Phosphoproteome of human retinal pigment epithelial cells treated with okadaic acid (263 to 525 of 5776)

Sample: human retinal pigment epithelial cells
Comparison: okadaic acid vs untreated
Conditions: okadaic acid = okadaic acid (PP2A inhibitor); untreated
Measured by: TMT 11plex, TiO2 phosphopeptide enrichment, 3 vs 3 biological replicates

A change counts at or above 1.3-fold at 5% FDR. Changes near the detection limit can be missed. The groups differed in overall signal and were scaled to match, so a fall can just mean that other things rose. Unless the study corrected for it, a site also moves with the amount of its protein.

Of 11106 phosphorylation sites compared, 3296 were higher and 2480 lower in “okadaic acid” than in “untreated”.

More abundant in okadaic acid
Symbol	Site	Accession	Factor
DNMBP	S483	Q6XZF7	6.5-fold
STRN4	S234	Q9NRL3	6.5-fold
PKN2	S21	Q16513	6.5-fold
FLNC	S2624	Q14315	6.5-fold
LMNA	S423	P02545	6.5-fold
MBD1	T570	Q9UIS9	6.5-fold
CALD1	S677	Q05682	6.5-fold
PAK2	S58	Q13177	6.5-fold
CDKN2AIP	S201	Q9NXV6	6.4-fold
HMGN1	S7	P05114	6.4-fold
RADX	S39	Q6NSI4	6.4-fold
EIF4B	S16	P23588	6.4-fold
NAP1L1	S10	P55209	6.4-fold
MVP	S445	Q14764	6.3-fold
TNKS1BP1	S244	Q9C0C2	6.3-fold
CEP43	S279 and/or S282	O95684	6.3-fold
SSB	T389	P05455	6.3-fold
TPM4	S6	P67936	6.3-fold
AHNAK	T4766	Q09666	6.2-fold
CALD1	S643	Q05682	6.2-fold
AHNAK	S5393	Q09666	6.2-fold
PARVA/PARVB	T36	Q9NVD7	6.2-fold
YTHDF2	S5	Q9Y5A9	6.2-fold
LMNA	T10	P02545	6.2-fold
YTHDF3	T177	Q7Z739	6.2-fold
DDX5	S498	P17844	6.1-fold
WBP11	S600	Q9Y2W2	6.1-fold
CDC42EP4	S105	Q9H3Q1	6.1-fold
KIF4A	S801	O95239	6.1-fold
KRT8/KRT7	S400	P05787	6.1-fold
SNRPD2	S2	P62316	6.1-fold
AHNAK	S5464	Q09666	6.1-fold
SYNPO	S838	Q8N3V7	6.1-fold
NDC80	S55	O14777	6.1-fold
DOCK7	S1403	Q96N67	6.1-fold
NPM1	S260	P06748	6-fold
EIF4H	S14	Q15056	6-fold
CDC5L	S303	Q99459	6-fold
AHNAK	T2845	Q09666	6-fold
CEP170	S1273	Q5SW79	6-fold
TOM1	S355	O60784	5.9-fold
SNAP23	S34	O00161	5.9-fold
ANLN	S688	Q9NQW6	5.9-fold
AHNAK	S4953	Q09666	5.9-fold
CTTN	Y289	Q14247	5.9-fold
AHNAK	S5790	Q09666	5.9-fold
AHNAK2	S871	Q8IVF2	5.9-fold
RANBP2	S2798	P49792	5.9-fold
VIM	S47	P08670	5.9-fold
AHNAK2	S4615	Q8IVF2	5.8-fold
FLNA	S1055	P21333	5.8-fold
SF3B2	S344	Q13435	5.8-fold
FLNC	S2627	Q14315	5.8-fold
MACF1	S1377	Q9UPN3	5.8-fold
NUFIP2	S616	Q7Z417	5.8-fold
CAST	S366	P20810	5.8-fold
ARAP1	S1419	Q96P48	5.8-fold
EIF4G1	S1092	Q04637	5.8-fold
ZCCHC2	S572	Q9C0B9	5.8-fold
SLK	S779	Q9H2G2	5.8-fold
PARP4	S1722	Q9UKK3	5.7-fold
MYLK	S287	Q15746	5.7-fold
GOLGA4	S92	Q13439	5.7-fold
MAP4	S609	P27816	5.7-fold
CALD1	S129	Q05682	5.7-fold
HSP90AA1/HSP90AA2P/HSP90AB1/…	T109	P07900	5.7-fold
CLASP1	S795	Q7Z460	5.7-fold
IRF2BP2	S243	Q7Z5L9	5.7-fold
RBM12	S525	Q9NTZ6	5.7-fold
AHNAK	S1170	Q09666	5.7-fold
RBM14	S256	Q96PK6	5.7-fold
UBR4	S1754	Q5T4S7	5.7-fold
CD2BP2	S118	O95400	5.7-fold
UBE3C	S3	Q15386	5.6-fold
FEN1	S351	P39748	5.6-fold
RGPD5/RGPD8/RANBP2/…	S918	Q99666	5.6-fold
PRRC2C	S867	Q9Y520	5.6-fold
MRE11	S668	P49959	5.6-fold
AHNAK	T5009	Q09666	5.6-fold
MAP1B	S1242	P46821	5.6-fold
H1-4	S27	P10412	5.6-fold
AHNAK	S4993	Q09666	5.5-fold
SPART	S102	Q8N0X7	5.5-fold
BCAR1	S687	P56945	5.5-fold
MAP1B	S1280	P46821	5.5-fold
PRKRA	S167	O75569	5.5-fold
ZFP36	S113	P26651	5.5-fold
ATXN2	S508	Q99700	5.5-fold
LMNA	S403	P02545	5.5-fold
FRYL	S1941	O94915	5.5-fold
OCRL	S709	Q01968	5.5-fold
ARHGAP17	S497	Q68EM7	5.4-fold
NARS1	S88	O43776	5.4-fold
VIM	Y11	P08670	5.4-fold
MAP1B	S1276	P46821	5.4-fold
AHNAK2	S1198	Q8IVF2	5.4-fold
BTF3	S201	P20290	5.4-fold
CDV3	T4	Q9UKY7	5.4-fold
CCNB2	S11	O95067	5.4-fold
FOS	S261	P01100	5.4-fold
KHSRP	S193	Q92945	5.4-fold
GOLGB1	S653	Q14789	5.4-fold
AUP1	S385	Q9Y679	5.3-fold
AHNAK	S5400	Q09666	5.3-fold
FHIP2A	S199	Q5W0V3	5.3-fold
LRCH3	S400	Q96II8	5.3-fold
AHNAK	T4430	Q09666	5.3-fold
RANBP2	T2800	P49792	5.3-fold
MAP4	T287	P27816	5.3-fold
AHNAK	T3716	Q09666	5.3-fold
GIGYF2	S1100	Q6Y7W6	5.3-fold
CDKN2AIP	S131	Q9NXV6	5.3-fold
USP5	S785	P45974	5.3-fold
TBC1D2	S40	Q9BYX2	5.3-fold
TMF1	S199	P82094	5.3-fold
SEPTIN9	S82	Q9UHD8	5.3-fold
PALS1	S245	Q8N3R9	5.3-fold
SNW1	S518	Q13573	5.2-fold
TPX2	S125	Q9ULW0	5.2-fold
NCBP3	S298	Q53F19	5.2-fold
LMO7	S1491	Q8WWI1	5.2-fold
LMO7	S895	Q8WWI1	5.2-fold
Q6ZSR9	S285	Q6ZSR9	5.2-fold
AK5	S181	Q9Y6K8	5.2-fold
TAGLN	S166	Q01995	5.2-fold
SRXN1	T8	Q9BYN0	5.2-fold
NHSL1	S1417	Q5SYE7	5.2-fold
TAGLN	S16	Q01995	5.2-fold
AHNAK2	S1201	Q8IVF2	5.2-fold
VIM	T33	P08670	5.1-fold
TRIO	T2443	O75962	5.1-fold
CEP170	S739	Q5SW79	5.1-fold

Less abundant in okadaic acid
Gene name	Residue	Accession	Factor
ZFP91	S103	Q96JP5	2.3-fold
C2CD5	S661	Q86YS7	2.3-fold
MAP1B	S1400	P46821	2.3-fold
SRRM2	S1517	Q9UQ35	2.3-fold
H1-5	S189	P16401	2.3-fold
FKBP15	S1164	Q5T1M5	2.3-fold
CEP89	S580	Q96ST8	2.3-fold
PDS5B	S1358	Q9NTI5	2.3-fold
CARMIL1	S1150	Q5VZK9	2.3-fold
CMTR1	S53	Q8N1G2	2.3-fold
MAP1A	S2629	P78559	2.2-fold
AP3D1	S632 and/or S634	O14617	2.2-fold
EPS15L1	S255	Q9UBC2	2.2-fold
SMARCC1	S328 and/or S330	Q92922	2.2-fold
CCAR2	S681	Q8N163	2.2-fold
BOD1L1	S2986	Q8NFC6	2.2-fold
ESF1	S657	Q9H501	2.2-fold
SRSF10	S256 and/or S259	O75494	2.2-fold
TFE3	S556	P19532	2.2-fold
HSF1	S314	Q00613	2.2-fold
AKT1	S124	P31749	2.2-fold
RSF1	S1277	Q96T23	2.2-fold
NCL	T121	P19338	2.2-fold
TRPM7	S1504	Q96QT4	2.2-fold
BAIAP2	S325	Q9UQB8	2.2-fold
NCOA7	S211	Q8NI08	2.2-fold
PDS5B	T1370	Q9NTI5	2.2-fold
PPP2R3A	S181	Q06190	2.2-fold
FAM83D	S462	Q9H4H8	2.2-fold
GTF2F1	S385	P35269	2.2-fold
RUNDC1	S491	Q96C34	2.2-fold
LEMD2	S138	Q8NC56	2.2-fold
MARCKSL1	S104	P49006	2.2-fold
C2CD5	S662	Q86YS7	2.2-fold
AFF4	S212	Q9UHB7	2.2-fold
SNX29	S639	Q8TEQ0	2.2-fold
PRP4K	S387	Q13523	2.2-fold
CTTNBP2NL	S481	Q9P2B4	2.2-fold
SRSF7	S196	Q16629	2.2-fold
CCAR2	S678	Q8N163	2.2-fold
ACACA	S25	Q13085	2.2-fold
GBF1	S1319	Q92538	2.2-fold
GTF2F1	S377 and/or S380	P35269	2.2-fold
STIM2	S626	Q9P246	2.1-fold
TRIP12	S991	Q14669	2.1-fold
RSBN1	S92	Q5VWQ0	2.1-fold
MTSS2	S612	Q765P7	2.1-fold
SRRM2	S1791 and/or S1793 and/or S1794	Q9UQ35	2.1-fold
FMN2	S295	Q9NZ56	2.1-fold
H1-4	T146	P10412	2.1-fold
BAZ2A	S1783	Q9UIF9	2.1-fold
SNTB2	S233	Q13425	2.1-fold
TOR1AIP1	S157	Q5JTV8	2.1-fold
RALGAPA1	S861	Q6GYQ0	2.1-fold
SPINDOC	S251	Q9BUA3	2.1-fold
ZCCHC8	S424	Q6NZY4	2.1-fold
WASHC2C	S539	Q9Y4E1	2.1-fold
SRRM2	S1064	Q9UQ35	2.1-fold
TOR1AIP1	S156	Q5JTV8	2.1-fold
H1-5	T138	P16401	2.1-fold
FANCD2	S1412	Q9BXW9	2.1-fold
ATN1	S101	P54259	2.1-fold
DOCK7	S900	Q96N67	2.1-fold
U2SURP	S946 and/or S948	O15042	2.1-fold
SON	S2009 and/or S2013	P18583	2.1-fold
FAM83D	S465	Q9H4H8	2.1-fold
TRIP12	S1016	Q14669	2.1-fold
ZNF800	S336	Q2TB10	2.1-fold
HNRNPA2B1	S212	P22626	2.1-fold
SRSF7	S192	Q16629	2.1-fold
FAM193A	S293	P78312	2.1-fold
ZFP91	S101	Q96JP5	2.1-fold
TP53BP1	S518	Q12888	2.1-fold
RSL1D1	T423	O76021	2.1-fold
RSF1	S1282	Q96T23	2.1-fold
HIRIP3	S143	Q9BW71	2.1-fold
UBE2O	T404	Q9C0C9	2.1-fold
SLF2	S317	Q8IX21	2.1-fold
WWC1	S947	Q8IX03	2-fold
BAZ1B	S423	Q9UIG0	2-fold
NPM1	T199	P06748	2-fold
CCNY	S324	Q8ND76	2-fold
PLEC	S4613	Q15149	2-fold
COIL	T303	P38432	2-fold
PRRC2C	S633	Q9Y520	2-fold
PPP2R5E	S30	Q16537	2-fold
PSIP1	T141	O75475	2-fold
RRN3P2/RRN3	S44	A6NIE6	2-fold
PRR12	S915	Q9ULL5	2-fold
RAPGEF1	S360	Q13905	2-fold
FKBP15	S1161	Q5T1M5	2-fold
SNX29	S642	Q8TEQ0	2-fold
TRERF1	S491	Q96PN7	2-fold
RSL1D1	T340	O76021	2-fold
MAP1A	S2022	P78559	2-fold
SH3PXD2A	S644	Q5TCZ1	2-fold
AKAP13	S807	Q12802	2-fold
HIRIP3	S142	Q9BW71	2-fold
BABAM1	S66	Q9NWV8	2-fold
SMARCA4	T1384	P51532	2-fold
PHF10	S50	Q8WUB8	2-fold
ANKRD13D	S552 and/or T556	Q6ZTN6	2-fold
CHD4	S1535	Q14839	2-fold
DARS2	T219	Q6PI48	2-fold
MAP3K4	S499	Q9Y6R4	2-fold
KATNB1	S362 and/or S363	Q9BVA0	2-fold
RPL12	S38	P30050	2-fold
TUBB/TUBB4B/TUBB4A/…	S95	P07437	2-fold
RALGAPA1	S860	Q6GYQ0	2-fold
NAV1	S311	Q8NEY1	2-fold
MACROH2A1	S138	O75367	2-fold
HDAC2	S422	Q92769	2-fold
MAP1B	S1793	P46821	2-fold
IKBKB	S672	O14920	2-fold
ENSA/ARPP19	S67	O43768	2-fold
LEMD2	S139	Q8NC56	2-fold
SASH1	S507	O94885	2-fold
FXR1	S409	P51114	2-fold
GPATCH8	S1081	Q9UKJ3	2-fold
TAOK1	S421	Q7L7X3	2-fold
SF3B2	S309	Q13435	2-fold
VCPIP1	S768	Q96JH7	2-fold
ARHGEF11	S663	O15085	2-fold
JPT2	S30	Q9H910	2-fold
SP100	S171	P23497	2-fold
SSH3	S653	Q8TE77	2-fold
NAV1	S1253	Q8NEY1	2-fold
TMEM201	S441	Q5SNT2	2-fold
ITPRID2	S641	P28290	1.9-fold
MARCKS	S27	P29966	1.9-fold
ARX	Y5 and/or S11	Q96QS3	1.9-fold